HSPC142 (BRISC and BRCA1-A complex member 1), Homo sapiens

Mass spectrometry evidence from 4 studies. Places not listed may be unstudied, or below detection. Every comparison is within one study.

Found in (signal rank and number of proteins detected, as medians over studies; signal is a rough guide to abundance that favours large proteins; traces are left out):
• coronary artery smooth muscle cells; no. 2300 of 3600 (2 studies, 2300 to 2400)
• blood platelets; no. 2500 of 4100 (1 study)
• T24 cells; no. 3200 of 5700 (1 study)